## A1 – Elongation factor 1-alpha 1, Arabidopsis thaliana

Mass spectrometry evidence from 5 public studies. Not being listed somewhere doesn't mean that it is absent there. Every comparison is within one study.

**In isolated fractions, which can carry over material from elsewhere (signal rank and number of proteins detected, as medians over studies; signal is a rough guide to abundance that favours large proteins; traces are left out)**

• cotyledon, soluble fraction; #44 of 1800 (1 study)
• leaf, plasmodesmata; #21 of 150 (1 study)
• leaf, lipid droplets; #25 of 140 (1 study)
• leaf, chloroplasts; #310 of 1400 (1 study)

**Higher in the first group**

• roots of Arabidopsis thaliana seedlings | G. diazotrophicus PAL5 volatiles (21 days) vs no volatiles | 3× (n=3)